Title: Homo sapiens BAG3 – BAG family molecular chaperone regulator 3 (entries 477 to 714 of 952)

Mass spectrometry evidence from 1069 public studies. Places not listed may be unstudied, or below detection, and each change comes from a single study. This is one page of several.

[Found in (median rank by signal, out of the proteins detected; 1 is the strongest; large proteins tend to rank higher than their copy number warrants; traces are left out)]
astrocytes (Homo sapiens with Severe acute respiratory syndrome coronavirus 2): #2600 of 5600 (1 study)
thyroid gland: #2300 of 4100 (2 studies, 2200 to 2400)
Purkinje cells: #2100 of 3400 (1 study)
olfactory bulb: #2000 of 3000 (2 studies, 1600 to 2300)
T-ALL cells: #3100 of 7500 (1 study)
SIG-M5 cells: #2700 of 5800 (1 study)
pancreas: #2800 of 6200 (1 study)
memory T cells: #2700 of 5500 (1 study)
AsPC-1 cells: #2600 of 5300 (2 studies, 2600 to 2700)
monocyte-derived macrophages: #2700 of 5800 (4 studies, 77 to 3400)
microglia: #3000 of 7200 (1 study)
liver metastasis: #3000 of 7000 (1 study)
UPMD2 cells: #2000 of 3200 (1 study)
iPSC-derived microglia: #2900 of 6500 (1 study)
meninges: #2000 of 3100 (1 study)
RC-K8 cells: #3200 of 7800 (1 study)
RERF-LC-KJ cells: #2100 of 3300 (1 study)
Jurkat cells: #3000 of 6800 (11 studies, middle half 2600 to 3800)
293T cells: #2700 of 5400 (2 studies, 1800 to 3500)
Capan-2 cells: #2600 of 4900 (1 study)
N/TERT-1 keratinocytes: #3000 of 6900 (1 study)
iPSC-derived cardioids: #2500 of 4600 (1 study)
embryonic stem cells: #3300 of 8100 (4 studies, 2400 to 4300)
hESC-derived organoids: #3100 of 7200 (1 study)
OPM-2 cells: #3400 of 8100 (1 study)
DKFZ-BT66 cells: #2800 of 5700 (1 study)
medulloblastoma tumor: #3400 of 8300 (1 study)
JJN-3 cells: #3400 of 8400 (1 study)
SK-N-BE(2)-C cells: #2600 of 4700 (1 study)
OVSAHO cells: #2600 of 5000 (1 study)
NB4 cells: #2900 of 6000 (1 study)
Flp-In T-REx 293 cells: #3400 of 8300 (1 study)
SK-N-BE(2) cells: #3100 of 6600 (2 studies, 1900 to 4200)
SK-N-SH cells (Homo sapiens with Japanese encephalitis virus): #2100 of 3200 (1 study)
HepG2 cells: #3400 of 7800 (10 studies, middle half 2600 to 4500)
limbal epithelial stem cells: #2500 of 4100 (1 study)
middle temporal gyrus: #2200 of 3200 (1 study)
astrocytes (Homo sapiens with Human immunodeficiency virus 1 with Severe acute respiratory syndrome coronavirus 2): #2900 of 5600 (1 study)
anterior lens capsule: #2800 of 5500 (1 study)
LNCaP AI cells: #3200 of 6700 (1 study)
A549 cells (Homo sapiens with Human adenovirus C serotype 5): #2900 of 5600 (1 study)
honeycomb cyst airway: #2300 of 3500 (1 study)
PSN1 cells: #3700 of 8900 (1 study)
BT-474 cells: #3000 of 6100 (3 studies, 2700 to 3300)
H460 cells: #2700 of 4800 (2 studies, 990 to 4400)
MEG-01 cells: #3300 of 7300 (2 studies, 3200 to 3500)
naive pluripotent stem cells: #2600 of 4300 (1 study)
Caco-2 cells: #3100 of 6000 (4 studies, 2300 to 3300)
prostate cancer organoids: #3300 of 7100 (1 study)
colon organoids: #3400 of 7500 (1 study)
KG-1 cells: #3100 of 6000 (1 study)
MM6 cells: #3000 of 5900 (1 study)
hepatocyte spheroids: #2300 of 3400 (2 studies, 2100 to 2500)
fibroblasts (Homo sapiens with Human betaherpesvirus 5): #3300 of 6900 (1 study)
OV231 cells: #3400 of 7200 (1 study)
293T cells (Homo sapiens with Severe acute respiratory syndrome coronavirus 2): #3500 of 7600 (1 study)
AML cells: #3100 of 6200 (2 studies, 2800 to 3400)
CuFi-5 cells: #2400 of 3700 (1 study)
induced neurons: #3600 of 7800 (2 studies, 2400 to 4700)
MV4-11 cells: #3500 of 7700 (2 studies, 3400 to 3600)
LNCaP cells: #3200 of 6300 (5 studies, 1300 to 4200)
HD-MB03 cells: #2700 of 4300 (2 studies, 2300 to 3000)
KCNR cells: #3800 of 8700 (1 study)
medulloblastoma: #3600 of 7700 (2 studies, 3300 to 3800)
Kasumi-1 cells: #2700 of 4500 (3 studies, 1900 to 3100)
SET-2 cells: #3200 of 5900 (1 study)
Calu-3 cells (Homo sapiens with Severe acute respiratory syndrome coronavirus 2): #3600 of 7400 (3 studies, 2300 to 3700)
THP-1 cells (Homo sapiens with Semliki Forest virus): #2900 of 4900 (1 study)
HAP1 cells: #3500 of 7100 (9 studies, middle half 2500 to 4700)
NIH:OVCAR-3 cells: #2900 of 4900 (1 study)
transplanted colon organoids: #3400 of 6700 (1 study)
SW480 cells: #3400 of 6700 (8 studies, middle half 2700 to 3900)
hepatocytes: #3000 of 5200 (2 studies, 2600 to 3400)
granulosa cells: #3200 of 5700 (1 study)
SW480 and SW620 cells: #2500 of 3700 (1 study)
iPSC-derived macrophages: #3100 of 5300 (3 studies, 2300 to 4400)
Calu-3 cells: #3600 of 7400 (2 studies, 3500 to 3700)
proximal tubular epithelial cells: #3400 of 6400 (1 study)
temporal cortex: #3100 of 5300 (1 study)
AMO-1 cells: #3100 of 5300 (1 study)
Ewing sarcoma xenograft tumors (Homo sapiens with Mus musculus): #3200 of 5600 (1 study)
primary hepatocytes: #3200 of 5400 (2 studies, 3100 to 3200)
Mono-Mac-6 cells: #3400 of 6000 (1 study)
OCI-AML3 cells: #3100 of 5200 (2 studies, 2700 to 3600)
HSMM-C3 cells: #2800 of 4100 (1 study)
LS174T cells: #3100 of 4700 (2 studies, 1900 to 4200)
MM.1S cells: #3700 of 6900 (4 studies, 3300 to 4300)
H9 embryonic stem cells: #3000 of 4600 (1 study)
enteroids: #3500 of 6300 (1 study)
mammary epithelial and breast cancer cell lines: #2900 of 4300 (1 study)
Ewing sarcoma cells: #3800 of 7300 (1 study)
iPSC-derived midbrain progenitor cells: #3700 of 6700 (1 study)
exocrine pancreas: #3400 of 5800 (2 studies, 3400 to 3500)
neural progenitor cells: #3900 of 7500 (2 studies, 3100 to 4600)
induced pluripotent stem cells: #4000 of 7800 (11 studies, middle half 3000 to 4900)
KURAMOCHI cells: #3200 of 5100 (1 study)
KM12SM cells: #3700 of 6700 (1 study)
MOLM-13 cells: #4000 of 7600 (2 studies, 3800 to 4200)
cerebral organoids: #3900 of 7200 (4 studies, 1100 to 4200)
PEO1 cells: #3700 of 6300 (1 study)
intestinal organoid monolayers (Homo sapiens with microbial community): #3700 of 6300 (1 study)
gingival fibroblasts (Homo sapiens with Human alphaherpesvirus 1): #3300 of 5200 (1 study)
stem cell-derived cerebral organoids: #3500 of 5600 (1 study)
hippocampal graft (Homo sapiens with Mus musculus): #4100 of 7600 (1 study)
liver: #3600 of 6000 (5 studies, 2100 to 4300)
CD8+ CAR-T cells: #3800 of 6400 (1 study)
SW620 cells: #4000 of 7300 (2 studies, 3800 to 4300)
PL-21 cells: #3600 of 5700 (1 study)
OCI-AML2 cells: #3700 of 6100 (1 study)
HEK293T cells (Homo sapiens with Severe acute respiratory syndrome coronavirus 2): #3500 of 5200 (1 study)
IMR-90 cells: #4100 of 7500 (1 study)
midbrain organoids: #3800 of 6300 (1 study)
lymphoma cell lines: #4600 of 9100 (1 study)
JeKo-1 cells: #3600 of 5500 (1 study)
HEL cells: #3600 of 5500 (1 study)
IGROV1 cells: #3500 of 5200 (1 study)
KM12L4a cells: #3800 of 5600 (1 study)
KM12 cells: #4100 of 6700 (1 study)
Mast97 cells: #4700 of 8700 (1 study)
SD-1 cells: #3900 of 5700 (1 study)
TEX cells: #4200 of 6800 (1 study)
HL-60 cells: #4000 of 5900 (1 study)
U937 cells: #4500 of 7300 (1 study)
placenta barrier model: #4500 of 7000 (1 study)
VCaP cells: #4600 of 7100 (1 study)
iPSC-derived neurons: #4500 of 6900 (3 studies, 2900 to 5600)
skin tumor: #4400 of 6500 (1 study)
trophectoderm-like cells: #5100 of 8600 (1 study)
SH-SY5Y cells: #5200 of 9000 (6 studies, 4700 to 5900)
U1 cells (Homo sapiens with Human immunodeficiency virus 1): #4400 of 6400 (1 study)
patient-derived tumoroids: #4600 of 6600 (1 study)
KM12C cells: #4600 of 6800 (1 study)
jejunal enteroids: #4600 of 6700 (1 study)
LP-1 cells: #5200 of 8100 (1 study)
BE(2)-C cells: #5000 of 7400 (1 study)
iPSC-derived neural cells: #5300 of 8300 (1 study)
HMy2.C1R cells: #5400 of 7700 (1 study)
OCI-Ly1 cells: #5500 of 7900 (1 study)
mobilized peripheral blood CD34+ cells: #5800 of 8300 (1 study)

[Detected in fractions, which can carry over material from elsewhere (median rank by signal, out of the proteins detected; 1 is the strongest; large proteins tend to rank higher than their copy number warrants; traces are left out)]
retina, RIPA buffer extract: #230 of 4600 (1 study)
hippocampus, lysis buffer extract: #230 of 4300 (1 study)
retina, lysis buffer extract: #260 of 4400 (1 study)
hippocampus, RIPA buffer extract: #280 of 4200 (1 study)
fibroblasts, cytosol: #340 of 6100 (1 study)
WI-26 fibroblasts, culture medium: #230 of 2000 (1 study)
fibroblasts, cytosol (Homo sapiens with Murine respirovirus): #400 of 5900 (1 study)
pancreatic stellate cells, culture medium: #350 of 2100 (1 study)
OE21 cells, culture medium: #320 of 1200 (1 study)
PANC-1 cells, culture medium: #510 of 2800 (1 study)
RPE1 cells, DNA-protein cross-links: #460 of 2200 (1 study)
HNSCC cell lines, culture medium: #560 of 3000 (1 study)
iPSC-derived astrocytes, culture medium: #590 of 3100 (1 study)
glioblastoma cells, culture medium: #530 of 2400 (1 study)
cancer-associated fibroblasts, culture medium: #720 of 4100 (1 study)
HBEC34-KT cells, culture medium: #820 of 5000 (1 study)
lung cancer cell lines, culture medium: #780 of 4100 (1 study)
pancreatic cancer cell lines, culture medium: #800 of 4100 (1 study)
MDA-MB-231 cells, culture medium: #700 of 3000 (1 study)
myotubes, culture medium: #660 of 2500 (1 study)
colorectal cancer cell lines, culture medium: #910 of 4100 (1 study)
engineered vascular tissue, soluble extract: #1300 of 8100 (1 study)
HEK293T cells, lysosomes: #750 of 2600 (1 study)
BxPC-3 cells, culture medium: #750 of 2600 (1 study)
A549 cells, early endosomes (Homo sapiens with Influenza A virus): #1500 of 7400 (1 study)
foreskin fibroblasts, cytoplasm: #1300 of 5900 (1 study)
LS1034 cells, culture medium: #1500 of 5700 (1 study)
A549 cells, late endosomes (Homo sapiens with Influenza A virus): #1700 of 7200 (1 study)
spinal cord, synaptoneurosomes: #1500 of 5500 (1 study)
iPSC-derived cardiac fibroblast matrix, decellularized extracellular matrix: #1500 of 5700 (1 study)
cerebral cortex, microvessels: #1600 of 6100 (1 study)
glioblastoma cells, mitochondria-associated membranes: #1900 of 7500 (1 study)
Huh7 cells, cytoplasm: #1700 of 5700 (1 study)

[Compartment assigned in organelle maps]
cytosol: U2OS cells, HEK293 cells, SGBS adipocytes, SGBS preadipocytes, iNeurons, HaCaT cells, iPSC-CMs, A549 cells
cytoplasm: MRC-5 cells, fibroblasts, liver
cytosol, including cytoskeleton: HCC827 cells, NCI-H322 cells, U251 cells

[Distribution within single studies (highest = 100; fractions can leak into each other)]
pleura cancer cell lines 100, kidney cancer cell lines 98, prostate cancer cell lines 77, central nervous system cancer cell lines 63, down to haematopoietic and lymphoid cancer cell lines 29
LCC2 cells 100, MCF7 cells 75, HCC1954 cells 70, HCC70 cells 61, down to HCC1187 cells 37
MCF7 cells 100, T47D cells 53, HCC1143 cells 44, HCC38 cells 41, down to SUM149PT cells 33
HCC1937 cells 100, BT-549 cells 81, MDA-MB-231 cells 79, MDA-MB-468 cells 55, down to HCC2157 cells 35
hepatic stellate cells 100, liver sinusoidal endothelial cells 44, hepatocytes 5, Kupffer cells 2
foreskin fibroblasts 100, embryoid bodies 46, induced pluripotent stem cells 38
RKO cells 100, HT-29 cells 45, induced pluripotent stem cells 35
foreskin fibroblasts 100, embryoid bodies 48, embryonic stem cells 36
foreskin fibroblasts 100, embryoid bodies 76, embryonic stem cells 40
A-498 cells 100, ECRF24 cells 68, Caki-2 cells 46, ACHN cells 46, down to Caki-1 cells 43
SKM-1 cells 100, OCI-AML5 cells 91, UT-7 cells 82, SIG-M5 cells 62, down to EOL-1 cells 5
SK-MEL-1 cells 100, SH-4 cells 71, A375 cells 64, G-361 cells 50, down to RPMI-7951 cells 26
ALL-PO cells 100, A3 cells 92, Jurkat cells 88, DND-41 cells 87, down to COG-LL-394h cells 10
TT cells 100, KYSE-270 cells 90, SU.86.86 cells 64, COR-L24 cells 29
HUVEC 100, iPSC-derived endothelial cells 54, induced pluripotent stem cells 8
fractions of trophectoderm stem cells: whole 100, extracellular vesicles 42
CAL-33 cells 100, SK-N-AS cells 31, HEK293T cells 28, Jurkat cells 10
adipocytes 100, white adipose tissue 96, stromal vascular fraction 29
RPE1 cells 100, HCT116 cells 65, U2OS cells 57, HEK293T cells 24
HLF cells 100, SNU-387 cells 99, HLE cells 96, PH5CH hepatocytes 96, down to HepG2 cells 21
MCF7 cells 100, NCI-H1975 cells 57, A431 cells 57, NCI-H2030 cells 53, down to Jurkat cells 8
PANC-1 cells 100, MIA PaCa-2 cells 32, SW1990 cells 31, Panc 10.05 cells 30, down to AsPC-1 cells 11
U2OS cells 100, GAMG cells 99, MCF7 cells 93, A549 cells 39, down to Jurkat cells 7
SNU-387 cells 100, HLF cells 100, HLE cells 96, PH5CH cells 96, down to HepG2 cells 21
fractions of MDA-MB-231 cells: small extracellular vesicles 100, blebbisomes 63, large extracellular vesicles 49, motile vesicles 35

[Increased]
dBET6-resistant vs parental [human A1847 ovarian cancer cells]: 2× (n=4)
PR8 wild-type influenza A virus infection vs mock [human A549 cells]: 1.9× (n=6)
NS1 G184R vs NS1 G184 virus (F103/M106 background) [human A549 cells]: 3.7× (n=6)
NS1 G184R vs NS1 G184 virus (dsRNA-binding mutant, F103/M106 background) [human A549 cells]: 3.5× (n=6)
cisplatin vs dimethylformamide vehicle [human A549 lung carcinoma cells]: 1.5× (n=5)
doxycycline-induced EWSR1-FLI1 knockdown vs untreated [human A673 Ewing sarcoma cells with doxycycline-inducible EWSR1-FLI1 shRNA]: 2.3× (n=3)
TGS1 knockdown vs control shRNA [human acute myeloid leukaemia cells]: 1.5× (n=3)
osteogenic induction for 14 days vs growth medium (day 0), mock control cells [human ASC/TERT1 adipose-derived mesenchymal stem cells carrying an empty vector]: 2× (n=3)
osteogenic induction for 14 days vs growth medium (day 0), control shRNA cells [human ASC/TERT1 adipose-derived mesenchymal stem cells carrying a control shRNA vector]: 1.6× (n=3)
EBV infection (2 days) vs uninfected [primary B cells isolated from human peripheral blood and cultured]: 2× (n=3)
EBV infection (4 days) vs uninfected [primary B cells isolated from human peripheral blood and cultured]: 1.6× (n=3)
5 µM CdCl2 (24 h) vs untreated [human BEAS-2B bronchial epithelial cells]: 15× (n=6)
BT-549 triple-negative breast cancer cells vs non-tumorigenic MCF-10A cells [human BT-549 breast cancer cells vs human MCF-10A breast epithelial cells]: 2.3× (n=9)
alpha variant SARS-CoV-2 (7 days) vs not infected [human Calu-3 lung adenocarcinoma cells]: 1.3× (n=3)
covalent PIN1 inhibitor CL41 vs DMSO [cultured human cells]: 1.5× (n=2)
covalent PIN1 inhibitor CL71 vs DMSO [cultured human cells]: 1.6× (n=2)
embryoid body differentiation vs undifferentiated stem cells [embryoid bodies differentiated from human H9 embryonic stem cells vs human H9 embryonic stem cells]: 1.3× (n=3)
embryoid body differentiation vs undifferentiated stem cells [embryoid bodies differentiated from human HS980 embryonic stem cells vs human HS980 embryonic stem cells]: 1.8× (n=3)
toxic epidermal necrolysis vs healthy skin [pan-cytokeratin-positive keratinocytes laser-microdissected from FFPE skin biopsies of people]: 1.5× (n=5)
cerebral amyloid angiopathy vs non-demented controls (Braak 0-3) [frontal cortex tissue homogenates from human donors]: 2× (n=5)
BRG1 knockout after 8 months vs early time point [human HCT116 colorectal cancer cells]: 1.4× (n=2)
auranofin vs untreated control [human HCT116 colorectal carcinoma cells]: 1.8× (n=3)
ATP5MG-tFT vs ILE-Deg-tFT expression [human HEK293 Flp-In T-REx cells]: 1.6× (n=4)
ATP5F1B knockout vs wild type [human HEK293 cells]: 1.9× (n=3)
hypoxia (1% O2, 1 week) vs normoxia (21% O2) [human HEK293 wild-type cells]: 1.6× (n=3)
chronic heat stress 39 °C for 1 day vs 37 °C, wild type [human HEK293T cells]: 1.8× (n=3)
chronic heat stress 39 °C for 1 day vs 37 °C, Hsp90α knockout [human HEK293T cells]: 1.6× (n=3)
chronic heat stress 39 °C for 4 days vs 37 °C, Hsp90α knockout [human HEK293T cells]: 1.7× (n=3)
TSPAN3 overexpression vs CD63 overexpression [extracellular vesicles from human HEK-293T cells]: 1.8× (n=3)
AIFM1 knockout vs wild type [AIFM1 complex size-exclusion fractions (100-200 kDa) of lysates from human HEK293T cells]: 1.6× (n=4)
MG132 vs DMSO in complete medium [human HEK293T cells]: 2.3× (n=4)
MG132 vs DMSO in cysteine-free medium [human HEK293T cells]: 3.6× (n=4)
10 µM tebufenpyrad vs DMSO solvent control, 24 h [culture medium of differentiated human HepaRG cells]: 2.6× (n=3)
low-dose deoxynivalenol vs DMSO vehicle [differentiated human HepaRG hepatocyte-like cells]: 1.6× (n=4)
middle-dose deoxynivalenol vs DMSO vehicle [differentiated human HepaRG hepatocyte-like cells]: 1.6× (n=4)
high-dose deoxynivalenol vs DMSO vehicle [differentiated human HepaRG hepatocyte-like cells]: 1.7× (n=4)
MG132 (from 2 h after infection) vs no MG132, in vaccinia virus infection at 12 h [human HFFF-TERT fibroblasts]: 1.4× (n=3)
elesclomol with CuCl2 vs vehicle (DMSO) [human HT-1080 fibrosarcoma cells]: 2.5× (n=3)